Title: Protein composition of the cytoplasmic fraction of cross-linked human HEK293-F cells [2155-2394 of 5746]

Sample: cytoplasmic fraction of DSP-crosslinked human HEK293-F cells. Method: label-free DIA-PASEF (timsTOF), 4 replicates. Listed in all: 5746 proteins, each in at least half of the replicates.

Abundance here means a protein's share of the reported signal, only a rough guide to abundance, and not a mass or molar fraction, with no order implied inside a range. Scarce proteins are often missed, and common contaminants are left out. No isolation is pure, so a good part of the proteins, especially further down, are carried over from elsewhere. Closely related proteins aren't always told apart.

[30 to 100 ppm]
Symbol	Protein	Annotated in
A0A1W2PRB8	Cofactor required for Sp1 transcriptional activation subunit 6	
ABHD11	sn-1-specific diacylglycerol lipase ABHD11	mitochondrion
ABI2	Abl interactor 2	cytoplasm and nucleus
ABRAXAS2	BRISC complex subunit Abraxas 2	cytoplasm and nucleus
ACTN2	Alpha-actinin-2	cytoplasm and myofibril
ADAR	Double-stranded RNA-specific adenosine deaminase	cytoplasm and nucleus
ADD2	Beta-adducin	cytoplasm and cytoskeleton
ADD3	Gamma-adducin	cytoplasm and cytoskeleton
AGPAT1	1-acyl-sn-glycerol-3-phosphate acyltransferase alpha	endoplasmic reticulum
ANAPC7	Anaphase-promoting complex subunit 7	cytoplasm and cytoskeleton
ANKHD1	Ankyrin repeat and KH domain-containing protein 1	cytoplasm
ANKRD28	Serine/threonine-protein phosphatase 6 regulatory ankyrin repeat subunit A	nucleus and nucleoplasm
AP1S1	AP-1 complex subunit sigma-1A	Golgi and cytoplasmic vesicle membrane
APPL1	DCC-interacting protein 13-alpha	early endosome membrane and nucleus
ARFGAP3	ADP-ribosylation factor GTPase-activating protein 3	cytoplasm and Golgi
ARFIP1	Arfaptin-1	Golgi
ARMC8	Armadillo repeat-containing protein 8	nucleus and cytoplasm
ARRB1	Beta-arrestin-1	cytoplasm and nucleus
ASCC2	Activating signal cointegrator 1 complex subunit 2	nucleus
ASRGL1	Isoaspartyl peptidase/L-asparaginase	cytoplasm
ATL2	Atlastin-2	endoplasmic reticulum
ATP5MF-PTCD1	Pentatricopeptide repeat-containing protein 1, mitochondrial	
ATP5MG	ATP synthase F(0) complex subunit g, mitochondrial	mitochondrion
ATPAF1	ATP synthase mitochondrial F1 complex assembly factor 1	mitochondrion
B4GAT1	Beta-1,4-glucuronyltransferase 1	Golgi
BAG3	BAG family molecular chaperone regulator 3	nucleus and cytoplasm
CALCOCO1	Calcium-binding and coiled-coil domain-containing protein 1	cytoplasm and nucleus
CCDC22	Coiled-coil domain-containing protein 22	endosome and cytoplasm
CCDC6	Coiled-coil domain-containing protein 6	cytoplasm and cytoskeleton
CD9	CD9 antigen	cell membrane and membrane
CDC34	Ubiquitin-conjugating enzyme E2 R1	cytoplasm and nucleus
CHAF1B	Chromatin assembly factor 1 subunit B	nucleus and cytoplasm
CHD1L	Chromodomain-helicase-DNA-binding protein 1-like	nucleus and chromosome
CHEK2	Serine/threonine-protein kinase Chk2	nucleus and pml body
CHMP2A	Charged multivesicular body protein 2a	late endosome membrane and nucleus
CHRAC1	Chromatin accessibility complex protein 1	nucleus
CLPB	Mitochondrial disaggregase	mitochondrion
CLTB	Clathrin light chain B	cytoplasmic vesicle membrane and membrane
COL18A1	Collagen type XVIII alpha 1 chain	
COPZ1	Coatomer subunit zeta-1	cytoplasm and Golgi
COX6B1	Cytochrome c oxidase subunit 6B1	mitochondrion
CPSF1	Cleavage and polyadenylation specificity factor subunit 1	nucleus and nucleoplasm
CPT2	Carnitine O-palmitoyltransferase 2, mitochondrial	mitochondrion
CTH	Cystathionine gamma-lyase	cytoplasm
CWC15	Spliceosome-associated protein CWC15 homolog	nucleus
CWF19L1	CWF19-like protein 1	
DBR1	Lariat debranching enzyme	nucleus
DCAKD	Dephospho-CoA kinase domain-containing protein	
DCUN1D5	DCN1-like protein 5	nucleus and cytoplasm
DDHD2	Triacylglycerol hydrolase DDHD2	cytoplasm and cytosol
DDX47	Probable ATP-dependent RNA helicase DDX47	nucleus and nucleolus
DEGS1	Sphingolipid delta(4)-desaturase DES1	mitochondrion and endoplasmic reticulum
DERL1	Derlin-1	endoplasmic reticulum
DICER1	Endoribonuclease Dicer	cytoplasm and perinuclear region
DLST	Dihydrolipoyllysine-residue succinyltransferase component of 2-oxoglutarate dehydrogenase complex, mitochondrial	mitochondrion and nucleus
DNAAF10	Dynein axonemal assembly factor 10	dynein axonemal particle
DNAJA3	DnaJ homolog subfamily A member 3, mitochondrial	mitochondrion and cytoplasm
DNAJB6	DnaJ homolog subfamily B member 6	cytoplasm and perinuclear region
DNAJC17	DnaJ homolog subfamily C member 17	cytoplasm and nucleus
DNAJC2	DnaJ homolog subfamily C member 2	nucleus and cytoplasm
DPH2	2-(3-amino-3-carboxypropyl)histidine synthase subunit 2	
DPP9	Dipeptidyl peptidase 9	cytoplasm and cytosol
EEA1	Early endosome antigen 1	cytoplasm and early endosome membrane
ELMOD2	ELMO domain-containing protein 2	
EMC2	ER membrane protein complex subunit 2	endoplasmic reticulum
EMC3	ER membrane protein complex subunit 3	endoplasmic reticulum
EPS15	Epidermal growth factor receptor substrate 15	cytoplasm and cell membrane
ERAP1	Endoplasmic reticulum aminopeptidase 1	endoplasmic reticulum
FADS2	Acyl-CoA 6-desaturase	endoplasmic reticulum
FANCI	Fanconi anemia group I protein	nucleus and cytoplasm
FASTKD2	FAST kinase domain-containing protein 2, mitochondrial	mitochondrion
FLAD1	FAD synthase	mitochondrion and cytoplasm
GABARAP	Gamma-aminobutyric acid receptor-associated protein	cytoplasmic vesicle and autophagosome membrane
GABPA	GA-binding protein alpha chain	nucleus
GADD45GIP1	Large ribosomal subunit protein mL64	mitochondrion and nucleus
GBE1	1,4-alpha-glucan-branching enzyme	
GFM1	Elongation factor G, mitochondrial	mitochondrion
GMPPA	Mannose-1-phosphate guanylyltransferase regulatory subunit alpha	cytoplasm
GNA13	Guanine nucleotide-binding protein subunit alpha-13	cell membrane and melanosome
GOLPH3	Golgi phosphoprotein 3	Golgi and mitochondrion
HDGFL2	Hepatoma-derived growth factor-related protein 2	nucleus and cytoplasm
HDHD5	Haloacid dehalogenase-like hydrolase domain-containing 5	
HIF1AN	Hypoxia-inducible factor 1-alpha inhibitor	nucleus and cytoplasm
HINT3	Adenosine 5'-monophosphoramidase HINT3	cytoplasm and nucleus
HLA-B	HLA class I histocompatibility antigen, B alpha chain	cell membrane and endoplasmic reticulum
HP1BP3	Heterochromatin protein 1-binding protein 3	nucleus and chromosome
HSD17B8	(3R)-3-hydroxyacyl-CoA dehydrogenase	mitochondrion
HTT	Huntingtin	cytoplasm and nucleus
IWS1	Protein IWS1 homolog	nucleus
JMJD6	Bifunctional arginine demethylase and lysyl-hydroxylase JMJD6	nucleus and nucleoplasm
KTN1	Kinectin	endoplasmic reticulum
LAMC1	Laminin subunit gamma-1	secreted and extracellular space
LARP4B	La-related protein 4B	cytoplasm and cytosol
LARP7	La-related protein 7	nucleus and nucleoplasm
LGALS1	Galectin-1	secreted and extracellular space
LIN28B	Protein lin-28 homolog B	nucleus and nucleolus
LSM5	U6 snRNA-associated Sm-like protein LSm5	nucleus
LUC7L3	Luc7-like protein 3	nucleus
LYPLA2	Acyl-protein thioesterase 2	cytoplasm
MAGED1	Melanoma-associated antigen D1	cytoplasm and cell membrane
MAP7	Ensconsin	cytoplasm and perinuclear region
MBNL1	Muscleblind-like protein 1	nucleus and cytoplasm
MCRIP1	Mapk-regulated corepressor-interacting protein 1	nucleus and cytoplasm
MDC1	Mediator of DNA damage checkpoint protein 1	nucleus and chromosome
MOCS2	Molybdopterin synthase catalytic subunit	cytoplasm and cytosol
MORC3	MORC family CW-type zinc finger protein 3	nucleus and nucleoplasm
MRPL39	Large ribosomal subunit protein mL39	mitochondrion
MRPL4	Large ribosomal subunit protein uL4m	mitochondrion
MRPL43	Large ribosomal subunit protein mL43	mitochondrion
MRPS22	Small ribosomal subunit protein mS22	mitochondrion
MRPS27	Small ribosomal subunit protein mS27	cytoplasm and mitochondrion
MRPS7	Small ribosomal subunit protein uS7m	mitochondrion
MRRF	Ribosome-recycling factor, mitochondrial	mitochondrion
MTA1	Metastasis-associated protein MTA1	nucleus and cytoplasm
MTHFR	Methylenetetrahydrofolate reductase (NADPH)	
MYO1C	Unconventional myosin-Ic	cytoplasm and nucleus
MYO1D	Unconventional myosin-Id	cytoplasm and perikaryon
NDUFA11	NADH dehydrogenase [ubiquinone] 1 alpha subcomplex subunit 11	mitochondrion
NDUFS1	NADH-ubiquinone oxidoreductase 75 kDa subunit, mitochondrial	mitochondrion
NDUFV1	NADH dehydrogenase [ubiquinone] flavoprotein 1, mitochondrial	mitochondrion
NDUFV2	NADH dehydrogenase [ubiquinone] flavoprotein 2, mitochondrial	mitochondrion
NECAP2	Adaptin ear-binding coat-associated protein 2	cytoplasmic vesicle and clathrin-coated vesicle membrane
NEK7	Serine/threonine-protein kinase Nek7	nucleus and cytoplasm
NIPSNAP3A	Protein NipSnap homolog 3A	cytoplasm and cytosol
NKIRAS2	NF-kappa-B inhibitor-interacting Ras-like protein 2	cytoplasm
NME4	Nucleoside diphosphate kinase, mitochondrial	mitochondrion
NOLC1	Nucleolar and coiled-body phosphoprotein 1	nucleus and nucleolus
NOVA1	RNA-binding protein Nova-1	nucleus
NPC1	NPC intracellular cholesterol transporter 1	late endosome membrane and lysosome
NUDCD1	NudC domain-containing protein 1	cytoplasm and nucleus
NUDT11	Diphosphoinositol polyphosphate phosphohydrolase 3-beta	cytoplasm
NUFIP2	FMR1-interacting protein NUFIP2	nucleus and cytoplasm
NUP37	Nucleoporin Nup37	chromosome and centromere
OTULIN	Ubiquitin thioesterase otulin	cytoplasm
OVCA2	Esterase OVCA2	
PARVA	Alpha-parvin	cell junction and focal adhesion
PDS5A	Sister chromatid cohesion protein PDS5 homolog A	nucleus
PDXDC1	Pyridoxal-dependent decarboxylase domain-containing protein 1	
PES1	Pescadillo homolog	nucleus and nucleolus
PEX5	Peroxisomal targeting signal 1 receptor	cytoplasm and cytosol
PFKFB2	6-phosphofructo-2-kinase/fructose-2,6-bisphosphatase 2	
PHF6	PHD finger protein 6	nucleus and nucleolus
PHKB	Phosphorylase b kinase regulatory subunit beta	cell membrane
PIK3C2A	Phosphatidylinositol 4-phosphate 3-kinase C2 domain-containing subunit alpha	cell membrane and cytoplasmic vesicle
PIK3R2	Phosphatidylinositol 3-kinase regulatory subunit beta	
PITPNA	Phosphatidylinositol transfer protein alpha isoform	cytoplasm and nucleus
PNKP	Bifunctional polynucleotide phosphatase/kinase	nucleus and chromosome
PNMA2	Paraneoplastic antigen Ma2	nucleus and nucleolus
POLA1	DNA polymerase alpha catalytic subunit	nucleus and cytoplasm
POLA2	DNA polymerase alpha subunit B	nucleus
POLR2B	DNA-directed RNA polymerase II subunit RPB2	nucleus
POLRMT	DNA-directed RNA polymerase, mitochondrial	mitochondrion
PPIL3	Peptidyl-prolyl cis-trans isomerase-like 3	
PPP1R14B	Protein phosphatase 1 regulatory subunit 14B	cytoplasm
PPP2R1B	Serine/threonine-protein phosphatase 2A 65 kDa regulatory subunit A beta isoform	
PPP2R5C	Serine/threonine-protein phosphatase 2A 56 kDa regulatory subunit	
PREPL	Prolyl endopeptidase-like	cytoplasm and cytosol
PRIM1	DNA primase small subunit	
PRIM2	DNA primase large subunit	
PRKCD	Protein kinase C delta type	cytoplasm and perinuclear region
PRKG1	cGMP-dependent protein kinase 1	cytoplasm
PTGES2	Prostaglandin E synthase 2	Golgi and cytoplasm
PTK7	Inactive tyrosine-protein kinase 7	membrane and cell junction
PTPN6	Tyrosine-protein phosphatase non-receptor type 6	cytoplasm and nucleus
PUDP	Pseudouridine-5'-phosphatase	
PUM2	Pumilio homolog 2	cytoplasm and cytoplasmic granule
PUS1	Pseudouridylate synthase 1 homolog	mitochondrion and nucleus
QKI	KH domain-containing RNA-binding protein QKI	nucleus and cytoplasm
QNG1	Queuosine 5'-phosphate N-glycosylase/hydrolase	
RAB3D	Ras-related protein Rab-3D	cell membrane
RAB3GAP1	Rab3 GTPase-activating protein catalytic subunit	cytoplasm and endoplasmic reticulum
RAB3GAP2	Rab3 GTPase-activating protein non-catalytic subunit	cytoplasm and endoplasmic reticulum
RAB6B	Ras-related protein Rab-6B	Golgi and endoplasmic reticulum
RADX	RPA-related protein RADX	chromosome
RANBP9	Ran-binding protein 9	cytoplasm and nucleus
RCN2	Reticulocalbin-2	endoplasmic reticulum
RNF126	E3 ubiquitin-protein ligase RNF126	cytoplasm and nucleus
RNF14	E3 ubiquitin-protein ligase RNF14	cytoplasm and nucleus
RPIA	Ribose-5-phosphate isomerase	
RPS6KB1	Ribosomal protein S6 kinase beta-1	synapse and synaptosome
SCAMP2	Secretory carrier-associated membrane protein 2	Golgi and recycling endosome membrane
SCFD1	Sec1 family domain-containing protein 1	cytoplasm and endoplasmic reticulum
SEC11A	Signal peptidase complex catalytic subunit SEC11A	endoplasmic reticulum
SELENOH	Selenoprotein H	
SERPINB1	Leukocyte elastase inhibitor	secreted and cytoplasm
SF3B4	Splicing factor 3B subunit 4	nucleus
SGSH	N-sulphoglucosamine sulphohydrolase	lysosome
SH3BGRL2	SH3 domain-binding glutamic acid-rich-like protein 2	nucleus
SKP2	S-phase kinase-associated protein 2	cytoplasm and nucleus
SLAIN1	SLAIN motif-containing protein 1	cytoplasm and cytoskeleton
SMAP2	Stromal membrane-associated protein 2	cytoplasm
SMARCA5	SWI/SNF-related matrix-associated actin-dependent regulator of chromatin subfamily A member 5	nucleus and chromosome
SMC3	Structural maintenance of chromosomes protein 3	nucleus and chromosome
SNX17	Sorting nexin-17	cytoplasm and early endosome
SORL1	Sortilin-related receptor	Golgi and endosome membrane
SPCS2	Signal peptidase complex subunit 2	endoplasmic reticulum
SPCS3	Signal peptidase complex subunit 3	endoplasmic reticulum
SPTLC2	Serine palmitoyltransferase 2	endoplasmic reticulum
STAM	Signal transducing adapter molecule 1	cytoplasm and early endosome membrane
STK39	STE20/SPS1-related proline-alanine-rich protein kinase	cytoplasm and nucleus
STXBP2	Syntaxin-binding protein 2	
SUPT5H	Transcription elongation factor SPT5	nucleus
TBC1D13	TBC1 domain family member 13	membrane and cytoplasm
TBL2	Transducin beta-like protein 2	
TCEAL4	Transcription elongation factor A protein-like 4	nucleus
THOC3	THO complex subunit 3	nucleus
THUMPD3	tRNA (guanine(6)-N(2))-methyltransferase THUMP3	cytoplasm
TK1	Thymidine kinase, cytosolic	cytoplasm
TKFC	Triokinase/FMN cyclase	
TLE3	Transducin-like enhancer protein 3	nucleus
TMA16	Translation machinery-associated protein 16	nucleus
TNPO2	Transportin-2	cytoplasm and nucleus
TOM1	Target of Myb1 membrane trafficking protein	cytoplasm and endosome membrane
TPM1	Tropomyosin 1	
TPP1	Tripeptidyl-peptidase 1	lysosome and melanosome
TRAPPC4	Trafficking protein particle complex subunit 4	postsynaptic cell membrane and Golgi
TRMT2A	tRNA (uracil-5-)-methyltransferase homolog A	cytoplasm and cytosol
TTC38	Tetratricopeptide repeat protein 38	
TXLNG	Gamma-taxilin	nucleus and cytoplasm
UBE2G1	Ubiquitin-conjugating enzyme E2 G1	
UBE2Q1	Ubiquitin-conjugating enzyme E2 Q1	nucleus and cell projection
UBE4B	Ubiquitin conjugation factor E4 B	cytoplasm and nucleus
UBL5	Ubiquitin-like protein 5	cytoplasm and nucleus
UBR7	Putative E3 ubiquitin-protein ligase UBR7	
UHRF1	E3 ubiquitin-protein ligase UHRF1	nucleus
USP19	Ubiquitin carboxyl-terminal hydrolase 19	
USP24	Ubiquitin carboxyl-terminal hydrolase 24	
VAPA	Vesicle-associated membrane protein-associated protein A	endoplasmic reticulum and cell membrane
VKORC1	vitamin-K-epoxide reductase (warfarin-sensitive)	
VPS33A	Vacuolar protein sorting-associated protein 33A	cytoplasmic vesicle and late endosome membrane
VRK1	Serine/threonine-protein kinase VRK1	nucleus and cytoplasm
WASHC4	WASH complex subunit 4	early endosome
WASHC5	WASH complex subunit 5	cytoplasm and cytosol
WDHD1	WD repeat and HMG-box DNA-binding protein 1	nucleus and nucleoplasm
WDR26	WD repeat-containing protein 26	
WDR4	tRNA (guanine-N(7)-)-methyltransferase non-catalytic subunit WDR4	nucleus and chromosome
XRCC1	DNA repair protein XRCC1	nucleus and chromosome
XRN1	5'-3' exoribonuclease 1	cytoplasm
ZNF330	Zinc finger protein 330	nucleus and nucleolus
ZNHIT2	Zinc finger HIT domain-containing protein 2	